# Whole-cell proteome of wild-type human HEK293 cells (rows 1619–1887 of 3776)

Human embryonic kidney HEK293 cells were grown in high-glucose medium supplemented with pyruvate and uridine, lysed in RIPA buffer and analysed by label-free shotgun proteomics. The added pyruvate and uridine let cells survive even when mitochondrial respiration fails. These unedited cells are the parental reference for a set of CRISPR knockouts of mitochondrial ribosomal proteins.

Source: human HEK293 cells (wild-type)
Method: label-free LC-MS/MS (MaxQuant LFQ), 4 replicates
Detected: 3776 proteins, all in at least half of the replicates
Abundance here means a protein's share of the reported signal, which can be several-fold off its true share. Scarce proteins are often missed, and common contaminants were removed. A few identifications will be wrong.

| Gene name | Description | Share (ppm) | Found in |
| --- | --- | --- | --- |
| PTPN11 | Tyrosine-protein phosphatase non-receptor type 11 | 56 | 4/4 |
| WDR18 | WD repeat-containing protein 18 | 55 | 4/4 |
| SCAMP3 | Secretory carrier-associated membrane protein 3 | 55 | 4/4 |
| CYB5A | Cytochrome b5 | 55 | 4/4 |
| MRPS35 | Small ribosomal subunit protein mS35 | 55 | 4/4 |
| ARHGEF2 | Rho guanine nucleotide exchange factor 2 | 55 | 4/4 |
| EXOSC6 | Exosome complex component MTR3 | 55 | 4/4 |
| GSS | Glutathione synthetase | 55 | 4/4 |
| PFDN5 | Prefoldin subunit 5 | 55 | 4/4 |
| PGM3 | Phosphoacetylglucosamine mutase | 55 | 4/4 |
| NHERF1 | Na(+)/H(+) exchange regulatory cofactor NHE-RF1 | 55 | 4/4 |
| CIRBP | Cold-inducible RNA-binding protein | 54 | 4/4 |
| RBM17 | Splicing factor 45 | 54 | 4/4 |
| TWF1 | Twinfilin-1 | 54 | 4/4 |
| POLR2C | DNA-directed RNA polymerase II subunit RPB3 | 54 | 4/4 |
| PPFIA1 | Liprin-alpha-1 | 54 | 4/4 |
| GAPVD1 | GTPase-activating protein and VPS9 domain-containing protein 1 | 54 | 4/4 |
| AQR | RNA helicase aquarius | 54 | 4/4 |
| PGP | Glycerol-3-phosphate phosphatase | 54 | 4/4 |
| LEMD3 | Inner nuclear membrane protein Man1 | 54 | 4/4 |
| PRKACA/PRKACB | cAMP-dependent protein kinase catalytic subunit alpha | 54 | 4/4 |
| CTCF | Transcriptional repressor CTCF | 54 | 4/4 |
| PDK3 | [Pyruvate dehydrogenase (acetyl-transferring)] kinase isozyme 3, mitochondrial | 54 | 4/4 |
| DAP3 | Small ribosomal subunit protein mS29 | 54 | 4/4 |
| RUFY1 | RUN and FYVE domain-containing protein 1 | 54 | 4/4 |
| TXNDC17 | Thioredoxin domain-containing protein 17 | 53 | 4/4 |
| SERPINB6 | Serpin B6 | 53 | 4/4 |
| DNAJC10 | DnaJ homolog subfamily C member 10 | 53 | 4/4 |
| MAD2L1 | Mitotic spindle assembly checkpoint protein MAD2A | 53 | 4/4 |
| HIGD1A | HIG1 domain family member 1A, mitochondrial | 53 | 4/4 |
| DNPH1 | 5-hydroxymethyl-dUMP N-hydrolase | 53 | 4/4 |
| MRPL37 | Large ribosomal subunit protein mL37 | 53 | 4/4 |
| SCRN1 | Secernin-1 | 53 | 4/4 |
| MRPS9 | Small ribosomal subunit protein uS9m | 53 | 4/4 |
| KRI1 | Protein KRI1 homolog | 53 | 4/4 |
| PPIH | Peptidyl-prolyl cis-trans isomerase H | 53 | 4/4 |
| KDM3B | Lysine-specific demethylase 3B | 53 | 4/4 |
| IMPA1 | Inositol monophosphatase 1 | 53 | 4/4 |
| LIG1 | DNA ligase 1 | 53 | 4/4 |
| NFXL1 | NF-X1-type zinc finger protein NFXL1 | 52 | 4/4 |
| PARN | Poly(A)-specific ribonuclease PARN | 52 | 4/4 |
| RABL6 | Rab-like protein 6 | 52 | 4/4 |
| EXOSC7 | Exosome complex component RRP42 | 52 | 4/4 |
| RRP1 | Ribosomal RNA processing protein 1 homolog A | 52 | 4/4 |
| AP1M1 | AP-1 complex subunit mu-1 | 52 | 4/4 |
| SMNDC1 | Survival of motor neuron-related-splicing factor 30 | 52 | 4/4 |
| DPM1 | Dolichol-phosphate mannosyltransferase subunit 1 | 52 | 4/4 |
| NDUFAF2 | NADH dehydrogenase [ubiquinone] 1 alpha subcomplex assembly factor 2 | 52 | 4/4 |
| PSAP | Prosaposin | 52 | 4/4 |
| UFL1 | E3 UFM1-protein ligase 1 | 52 | 4/4 |
| POLR3A | DNA-directed RNA polymerase III subunit RPC1 | 52 | 4/4 |
| MRPS28 | Small ribosomal subunit protein bS1m | 52 | 4/4 |
| CUL2 | Cullin-2 | 52 | 4/4 |
| RBM34 | RNA-binding protein 34 | 52 | 4/4 |
| THOC3 | THO complex subunit 3 | 52 | 4/4 |
| TUBA1C | Tubulin alpha-1C chain | 52 | 4/4 |
| TLE3 | Transducin-like enhancer protein 3 | 52 | 4/4 |
| GLRX5 | Glutaredoxin-related protein 5, mitochondrial | 51 | 4/4 |
| ARL1 | ADP-ribosylation factor-like protein 1 | 51 | 4/4 |
| PRIM1 | DNA primase small subunit | 51 | 4/4 |
| LIG3 | DNA ligase 3 | 51 | 4/4 |
| IRF2BP1 | Interferon regulatory factor 2-binding protein 1 | 51 | 4/4 |
| NUP54 | Nucleoporin p54 | 51 | 4/4 |
| NELFCD | Negative elongation factor C/D | 51 | 4/4 |
| GNAI2 | Guanine nucleotide-binding protein G(i) subunit alpha-2 | 51 | 4/4 |
| RRM2 | Ribonucleoside-diphosphate reductase subunit M2 | 51 | 4/4 |
| ZC3HAV1 | Zinc finger CCCH-type antiviral protein 1 | 51 | 4/4 |
| CNOT2 | CCR4-NOT transcription complex subunit 2 | 51 | 4/4 |
| UFC1 | Ubiquitin-fold modifier-conjugating enzyme 1 | 51 | 4/4 |
| RPRD1A | Regulation of nuclear pre-mRNA domain-containing protein 1A | 51 | 4/4 |
| AAMP | Angio-associated migratory cell protein | 51 | 4/4 |
| IDH3G | Isocitrate dehydrogenase [NAD] subunit gamma, mitochondrial | 51 | 4/4 |
| LAMC1 | Laminin subunit gamma-1 | 51 | 4/4 |
| CLPB | Mitochondrial disaggregase | 51 | 4/4 |
| GATAD2A | Transcriptional repressor p66-alpha | 51 | 4/4 |
| ZCCHC8 | Zinc finger CCHC domain-containing protein 8 | 51 | 4/4 |
| VPS4A | Vacuolar protein sorting-associated protein 4A | 51 | 4/4 |
| LSM6 | U6 snRNA-associated Sm-like protein LSm6 | 51 | 4/4 |
| RDH10 | Retinol dehydrogenase 10 | 50 | 4/4 |
| CKS1B | Cyclin-dependent kinases regulatory subunit 1 | 50 | 4/4 |
| ATP2B1 | Plasma membrane calcium-transporting ATPase 1 | 50 | 4/4 |
| DHX16 | Pre-mRNA-splicing factor ATP-dependent RNA helicase DHX16 | 50 | 4/4 |
| KDM1A | Lysine-specific histone demethylase 1A | 50 | 4/4 |
| SPC24 | Kinetochore protein Spc24 | 50 | 4/4 |
| CSK | Tyrosine-protein kinase CSK | 50 | 4/4 |
| PAFAH1B1 | Platelet-activating factor acetylhydrolase IB subunit beta | 50 | 4/4 |
| NAE1 | NEDD8-activating enzyme E1 regulatory subunit | 50 | 4/4 |
| DHX29 | ATP-dependent RNA helicase DHX29 | 50 | 4/4 |
| ZNF207 | BUB3-interacting and GLEBS motif-containing protein ZNF207 | 50 | 4/4 |
| CMAS | N-acylneuraminate cytidylyltransferase | 50 | 4/4 |
| ACBD3 | Golgi resident protein GCP60 | 50 | 4/4 |
| LSM7 | U6 snRNA-associated Sm-like protein LSm7 | 50 | 4/4 |
| JPT2 | Jupiter microtubule associated homolog 2 | 50 | 4/4 |
| DR1 | Protein Dr1 | 50 | 4/4 |
| RTCA | RNA 3'-terminal phosphate cyclase | 50 | 4/4 |
| CYB5B | Cytochrome b5 type B | 50 | 4/4 |
| XAB2 | Pre-mRNA-splicing factor SYF1 | 50 | 4/4 |
| GBF1 | Golgi-specific brefeldin A-resistance guanine nucleotide exchange factor 1 | 50 | 4/4 |
| PSME2 | Proteasome activator complex subunit 2 | 49 | 4/4 |
| HMGN1 | Non-histone chromosomal protein HMG-14 | 49 | 3/4 |
| NDUFS8 | NADH dehydrogenase [ubiquinone] iron-sulfur protein 8, mitochondrial | 49 | 4/4 |
| PAF1 | RNA polymerase II-associated factor 1 homolog | 49 | 4/4 |
| UCK2 | Uridine-cytidine kinase 2 | 49 | 4/4 |
| PLAA | Phospholipase A-2-activating protein | 49 | 4/4 |
| TPP2 | Tripeptidyl-peptidase 2 | 49 | 4/4 |
| NUP43 | Nucleoporin Nup43 | 49 | 4/4 |
| LAMTOR5 | Ragulator complex protein LAMTOR5 | 49 | 4/4 |
| NHLRC2 | NHL repeat-containing protein 2 | 49 | 4/4 |
| MRPL44 | Large ribosomal subunit protein mL44 | 49 | 4/4 |
| TMOD3 | Tropomodulin-3 | 49 | 4/4 |
| ASS1 | Argininosuccinate synthase | 49 | 4/4 |
| NDUFA5 | NADH dehydrogenase [ubiquinone] 1 alpha subcomplex subunit 5 | 49 | 4/4 |
| CLPTM1 | Putative lipid scramblase CLPTM1 | 49 | 4/4 |
| GNS | N-acetylglucosamine-6-sulfatase | 49 | 4/4 |
| WDR46 | WD repeat-containing protein 46 | 49 | 4/4 |
| UROD | Uroporphyrinogen decarboxylase | 48 | 4/4 |
| RSF1 | Remodeling and spacing factor 1 | 48 | 4/4 |
| LRWD1 | Leucine-rich repeat and WD repeat-containing protein 1 | 48 | 4/4 |
| FIS1 | Mitochondrial fission 1 protein | 48 | 4/4 |
| DHX36 | ATP-dependent DNA/RNA helicase DHX36 | 48 | 4/4 |
| TRMT10C | tRNA methyltransferase 10 homolog C | 48 | 4/4 |
| PEX5 | Peroxisomal targeting signal 1 receptor | 48 | 4/4 |
| COPS5 | COP9 signalosome complex subunit 5 | 48 | 4/4 |
| RPL22L1 | Ribosomal protein eL22-like | 48 | 4/4 |
| LARP4 | La-related protein 4 | 48 | 4/4 |
| TWF2 | Twinfilin-2 | 48 | 4/4 |
| ADD3 | Gamma-adducin | 48 | 4/4 |
| ARPC5 | Actin-related protein 2/3 complex subunit 5 | 48 | 4/4 |
| NOP16 | Nucleolar protein 16 | 48 | 4/4 |
| DCAF13 | DDB1- and CUL4-associated factor 13 | 48 | 4/4 |
| MACROD1 | ADP-ribose glycohydrolase MACROD1 | 48 | 4/4 |
| CD59 | CD59 glycoprotein | 48 | 4/4 |
| FANCI | Fanconi anemia group I protein | 48 | 4/4 |
| PPP2R2A | Serine/threonine-protein phosphatase 2A 55 kDa regulatory subunit B alpha isoform | 48 | 4/4 |
| UGP2 | UTP--glucose-1-phosphate uridylyltransferase | 48 | 4/4 |
| H2BC26 | Histone H2B type 3-B | 48 | 4/4 |
| YES1 | Tyrosine-protein kinase Yes | 48 | 4/4 |
| SEPTIN8 | Septin-8 | 48 | 4/4 |
| UAP1 | UDP-N-acetylhexosamine pyrophosphorylase | 47 | 4/4 |
| MAD1L1 | Mitotic spindle assembly checkpoint protein MAD1 | 47 | 4/4 |
| ALDH3A2 | Aldehyde dehydrogenase family 3 member A2 | 47 | 4/4 |
| AGK | Acylglycerol kinase, mitochondrial | 47 | 4/4 |
| SLFN11 | Schlafen family member 11 | 47 | 4/4 |
| RHOG | Rho-related GTP-binding protein RhoG | 47 | 4/4 |
| AKAP8 | A-kinase anchor protein 8 | 47 | 4/4 |
| SMARCD2 | SWI/SNF-related matrix-associated actin-dependent regulator of chromatin subfamily D member 2 | 47 | 4/4 |
| BUD31 | Protein BUD31 homolog | 47 | 4/4 |
| THOC1 | THO complex subunit 1 | 47 | 4/4 |
| PDCL3 | Phosducin-like protein 3 | 47 | 4/4 |
| BZW2 | eIF5-mimic protein 1 | 47 | 4/4 |
| MLEC | Malectin | 47 | 4/4 |
| EXOSC5 | Exosome complex component RRP46 | 47 | 4/4 |
| ARL6IP1 | ADP-ribosylation factor-like protein 6-interacting protein 1 | 47 | 4/4 |
| PLOD1 | Procollagen-lysine,2-oxoglutarate 5-dioxygenase 1 | 47 | 4/4 |
| ARFGAP1 | ADP-ribosylation factor GTPase-activating protein 1 | 47 | 4/4 |
| UFD1 | Ubiquitin recognition factor in ER-associated degradation protein 1 | 46 | 4/4 |
| HNRNPH2 | Heterogeneous nuclear ribonucleoprotein H2 | 46 | 4/4 |
| TRMT1L | tRNA (guanine(27)-N(2))-dimethyltransferase | 46 | 4/4 |
| EXOSC1 | Exosome complex component CSL4 | 46 | 4/4 |
| SEC11A | Signal peptidase complex catalytic subunit SEC11A | 46 | 4/4 |
| MYO1D | Unconventional myosin-Id | 46 | 4/4 |
| UBQLN2 | Ubiquilin-2 | 46 | 4/4 |
| EXOC7 | Exocyst complex component 7 | 46 | 4/4 |
| NDUFB10 | NADH dehydrogenase [ubiquinone] 1 beta subcomplex subunit 10 | 46 | 4/4 |
| AK4 | Adenylate kinase 4, mitochondrial | 46 | 4/4 |
| SPEN | Msx2-interacting protein | 46 | 4/4 |
| DIDO1 | Death-inducer obliterator 1 | 46 | 4/4 |
| FAF1 | FAS-associated factor 1 | 46 | 4/4 |
| ANAPC7 | Anaphase-promoting complex subunit 7 | 46 | 4/4 |
| ACACA | Acetyl-CoA carboxylase 1 | 46 | 4/4 |
| GSK3A | Glycogen synthase kinase-3 alpha | 46 | 4/4 |
| EIF2B2 | Translation initiation factor eIF2B subunit beta | 46 | 4/4 |
| ATP5F1E/ATP5F1EP2 | ATP synthase F(1) complex subunit epsilon, mitochondrial | 46 | 4/4 |
| HEBP2 | Heme-binding protein 2 | 46 | 4/4 |
| SCD | Stearoyl-CoA desaturase | 46 | 4/4 |
| MRPS23 | Small ribosomal subunit protein mS23 | 46 | 4/4 |
| PURA | Transcriptional activator protein Pur-alpha | 46 | 4/4 |
| PFDN6 | Prefoldin subunit 6 | 45 | 4/4 |
| PPP1R14B | Protein phosphatase 1 regulatory subunit 14B | 45 | 4/4 |
| UBL5 | Ubiquitin-like protein 5 | 45 | 4/4 |
| EML4 | Echinoderm microtubule-associated protein-like 4 | 45 | 4/4 |
| STT3B | Dolichyl-diphosphooligosaccharide--protein glycosyltransferase subunit STT3B | 45 | 4/4 |
| RPRD2 | Regulation of nuclear pre-mRNA domain-containing protein 2 | 45 | 4/4 |
| ILK | Scaffold protein ILK | 45 | 4/4 |
| USP15 | Ubiquitin carboxyl-terminal hydrolase 15 | 45 | 4/4 |
| PDE12 | 2',5'-phosphodiesterase 12 | 45 | 4/4 |
| ZNRD2 | Protein ZNRD2 | 45 | 4/4 |
| YME1L1 | ATP-dependent zinc metalloprotease YME1L1 | 45 | 4/4 |
| SOD2 | Superoxide dismutase [Mn], mitochondrial | 45 | 4/4 |
| ATP6V1E1 | V-type proton ATPase subunit E 1 | 45 | 4/4 |
| RPAP3 | RNA polymerase II-associated protein 3 | 45 | 4/4 |
| GET3 | ATPase GET3 | 45 | 4/4 |
| FRG1 | Protein FRG1 | 45 | 4/4 |
| AHCYL1 | S-adenosylhomocysteine hydrolase-like protein 1 | 44 | 4/4 |
| MTA1 | Metastasis-associated protein MTA1 | 44 | 4/4 |
| XRCC1 | DNA repair protein XRCC1 | 44 | 4/4 |
| ALCAM | CD166 antigen | 44 | 4/4 |
| HDDC2 | 5'-deoxynucleotidase HDDC2 | 44 | 4/4 |
| NFS1 | Cysteine desulfurase | 44 | 4/4 |
| ATAD1 | Outer mitochondrial transmembrane helix translocase | 44 | 4/4 |
| LTV1 | Protein LTV1 homolog | 44 | 4/4 |
| NOL10 | Nucleolar protein 10 | 44 | 4/4 |
| MRPL45 | Large ribosomal subunit protein mL45 | 44 | 4/4 |
| ITPA | Inosine triphosphate pyrophosphatase | 44 | 4/4 |
| SF3B6 | Splicing factor 3B subunit 6 | 44 | 4/4 |
| SARS2 | Serine--tRNA ligase, mitochondrial | 44 | 4/4 |
| TFCP2 | Alpha-globin transcription factor CP2 | 44 | 4/4 |
| NAPA | Alpha-soluble NSF attachment protein | 44 | 4/4 |
| MPI | Mannose-6-phosphate isomerase | 44 | 4/4 |
| COX5B | Cytochrome c oxidase subunit 5B, mitochondrial | 44 | 4/4 |
| AK1 | Adenylate kinase isoenzyme 1 | 44 | 4/4 |
| FLYWCH2 | FLYWCH family member 2 | 44 | 4/4 |
| POLR1G | DNA-directed RNA polymerase I subunit RPA34 | 44 | 4/4 |
| ARF4 | ADP-ribosylation factor 4 | 44 | 4/4 |
| SCAMP1 | Secretory carrier-associated membrane protein 1 | 44 | 4/4 |
| PIH1D1 | PIH1 domain-containing protein 1 | 44 | 4/4 |
| THOC5 | THO complex subunit 5 | 44 | 4/4 |
| LASP1 | LIM and SH3 domain protein 1 | 44 | 4/4 |
| PGRMC2 | Membrane-associated progesterone receptor component 2 | 44 | 4/4 |
| NPLOC4 | Nuclear protein localization protein 4 homolog | 44 | 4/4 |
| OGDH | 2-oxoglutarate dehydrogenase complex component E1 | 44 | 4/4 |
| NXN | Nucleoredoxin | 44 | 4/4 |
| ATP5MK | ATP synthase F(0) complex subunit k, mitochondrial | 44 | 4/4 |
| DIMT1 | Dimethyladenosine transferase | 44 | 4/4 |
| NDUFA13 | NADH dehydrogenase [ubiquinone] 1 alpha subcomplex subunit 13 | 44 | 4/4 |
| MFAP1 | Microfibrillar-associated protein 1 | 44 | 4/4 |
| SLIT2 | Slit homolog 2 protein | 44 | 4/4 |
| ERC1 | ELKS/Rab6-interacting/CAST family member 1 | 44 | 4/4 |
| GNL2 | Nucleolar GTP-binding protein 2 | 43 | 4/4 |
| EXOC2 | Exocyst complex component 2 | 43 | 4/4 |
| SNRPC | U1 small nuclear ribonucleoprotein C | 43 | 4/4 |
| NUBP2 | Cytosolic Fe-S cluster assembly factor NUBP2 | 43 | 4/4 |
| CARS1 | Cysteine--tRNA ligase, cytoplasmic | 43 | 4/4 |
| PCYOX1 | Prenylcysteine oxidase 1 | 43 | 4/4 |
| MSH3 | DNA mismatch repair protein Msh3 | 43 | 4/4 |
| POLR1B | DNA-directed RNA polymerase I subunit RPA2 | 43 | 4/4 |
| NKRF | NF-kappa-B-repressing factor | 43 | 4/4 |
| RBM27 | RNA-binding protein 27 | 43 | 4/4 |
| RBM12B | RNA-binding protein 12B | 43 | 4/4 |
| MRPL1 | Large ribosomal subunit protein uL1m | 43 | 4/4 |
| ZYG11B | Protein zyg-11 homolog B | 43 | 4/4 |
| SF3B4 | Splicing factor 3B subunit 4 | 42 | 4/4 |
| PRPF38A | Pre-mRNA-splicing factor 38A | 42 | 4/4 |
| NOB1 | RNA-binding protein NOB1 | 42 | 4/4 |
| IMPDH1 | Inosine-5'-monophosphate dehydrogenase 1 | 42 | 4/4 |
| NIP7 | 60S ribosome subunit biogenesis protein NIP7 homolog | 42 | 4/4 |
| MORF4L1 | Mortality factor 4-like protein 1 | 42 | 4/4 |
| GPKOW | G-patch domain and KOW motifs-containing protein | 42 | 4/4 |
| PPP1R12A | Protein phosphatase 1 regulatory subunit 12A | 42 | 4/4 |
| NRAS | GTPase NRas | 42 | 4/4 |
| POLDIP2 | Polymerase delta-interacting protein 2 | 42 | 4/4 |
| RALA | Ras-related protein Ral-A | 42 | 4/4 |
| GNL1 | Guanine nucleotide-binding protein-like 1 | 42 | 4/4 |
| GLDC | Glycine dehydrogenase (decarboxylating), mitochondrial | 42 | 4/4 |
| CTBP2 | C-terminal-binding protein 2 | 42 | 4/4 |
| CHAF1B | Chromatin assembly factor 1 subunit B | 42 | 4/4 |
| DNAJB11 | DnaJ homolog subfamily B member 11 | 42 | 4/4 |
| PDXDC1 | Pyridoxal-dependent decarboxylase domain-containing protein 1 | 42 | 4/4 |
| TUBGCP2 | Gamma-tubulin complex component 2 | 42 | 4/4 |
| WASHC2C | WASH complex subunit 2C | 42 | 4/4 |
| NT5DC1 | 5'-nucleotidase domain-containing protein 1 | 42 | 4/4 |
| PCM1 | Pericentriolar material 1 protein | 42 | 4/4 |
| B2M | Beta-2-microglobulin | 42 | 4/4 |
| PAPSS1 | Bifunctional 3'-phosphoadenosine 5'-phosphosulfate synthase 1 | 41 | 4/4 |
| TRMT1 | tRNA (guanine(26)-N(2))-dimethyltransferase | 41 | 4/4 |
| NUP37 | Nucleoporin Nup37 | 41 | 4/4 |
| HM13 | Signal peptide peptidase | 41 | 4/4 |
| RPIA | Ribose-5-phosphate isomerase | 41 | 4/4 |
| DBR1 | Lariat debranching enzyme | 41 | 4/4 |